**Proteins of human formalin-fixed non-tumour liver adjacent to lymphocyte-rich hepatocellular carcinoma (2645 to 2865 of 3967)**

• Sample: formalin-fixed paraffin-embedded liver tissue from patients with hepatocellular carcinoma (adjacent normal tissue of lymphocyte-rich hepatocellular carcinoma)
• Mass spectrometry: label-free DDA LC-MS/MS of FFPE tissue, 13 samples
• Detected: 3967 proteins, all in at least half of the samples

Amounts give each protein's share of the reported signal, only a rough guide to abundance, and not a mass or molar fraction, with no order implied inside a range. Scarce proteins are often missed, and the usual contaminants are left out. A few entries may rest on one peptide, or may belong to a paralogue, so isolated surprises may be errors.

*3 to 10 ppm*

• AAMP
• ABCA6
• ABCD1
• ABHD15
• ABHD6
• ABI1
• ACOT12
• ACOT8
• ACSS1
• ACTR1B
• ADA
• ADSS1
• ALDH1A2
• ANXA9
• AP1S2
• APPL1
• ARHGAP9
• ARIH1
• ARL2
• AS3MT
• ASPN
• ATP6V1C1
• ATP6V1F
• BCAS2
• BIN1
• BOP1
• BROX
• BST1
• C1R
• C8G
• CARD19
• CCDC9
• CD209
• CD2AP
• CIAO1
• CLEC3B
• CLNS1A
• CMTR1
• CNN1
• COL15A1
• COL6A6
• COMTD1
• COPS8
• CPA3
• CSNK1D
• CYP20A1
• DBR1
• DCAF7
• DDB2
• DERL1
• DNAJB12
• DNAJC7
• DUT
• DYNLL1
• EDC4
• EGLN2
• ENTPD1
• EPB42
• EPS15
• EXOC1
• EXOSC3
• EXOSC5
• F7
• FABP4
• FAM151A
• FARS2
• FCSK
• FHL1
• FUCA2
• GBA1
• GBP2
• GBP5
• GCKR
• GIMAP1
• GLRX5
• GLS
• GNB4
• GP2
• GTF2B
• GTF2F1
• H2AC4
• HSCB
• HSD17B14
• IGHG4
• IGHV1-46
• IGLV2-8
• ITGA2B
• ITGA6
• KRAS
• KYAT1
• LEMD2
• LHPP
• LIME1
• LLGL2
• LNPK
• LONP2
• LSM7
• MAP1LC3B2
• MAPK8IP3
• MCAT
• MCM2
• METAP1
• MIA3
• MIEN1
• MMP9
• MRM3
• MRPL13
• MRPL2
• MRPL23
• MRPL37
• MRPL39
• MRPL4
• MRPL44
• MRPL47
• MRPS9
• MTMR2
• MTR
• NBPF7P
• NCF1B
• NCKAP1
• NDUFAF4
• NEDD4
• NFIC
• NFU1
• NME2P1
• NOC4L
• NPL
• NT5C2
• NUP205
• NUP93
• OASL
• OLFM4
• OXSM
• PALS2
• PAPSS1
• PARP10
• PDE12
• PDHX
• PDLIM3
• PECAM1
• PEX5
• PFKFB3
• PGGT1B
• PID1
• PITPNA
• PLEKHA6
• PLOD1
• POP7
• PPFIBP1
• PPIL1
• PRPF40A
• PSMB10
• PTGES3
• PYM1
• RAB32
• RAB5C
• RALA
• RBM12B
• RBM22
• RBM4
• RBM46
• RER1
• RHOA
• RILP
• RNASEH2C
• RPIA
• RPL37A
• RRM2
• RRP9
• SCRN3
• SDC4
• SEC24B
• SEPTIN1
• SEPTIN8
• SH2D4A
• SH3GL1
• SKIC3
• SLC16A1
• SLC2A1
• SLC30A7
• SNCG
• SRP72
• SSH3
• SSR3
• STAT2
• STK10
• STK24
• STK4
• STUB1
• STX5
• SUN2
• TAOK3
• TARDBP
• TBC1D9B
• TBCE
• TCEA3
• TCOF1
• TFB2M
• TIGAR
• TIMP1
• TMCO1
• TMEM230
• TPD52L1
• TRB
• TSNAX
• U2SURP
• UBE2D1
• UBE2J1
• UBE2M
• UBL4A
• UBQLN1
• UQCC5
• UQCRH
• VAV2
• VPS13A
• VPS36
• VWA1
• WDR26
• XPNPEP2
• YTHDF3
• ZC3H15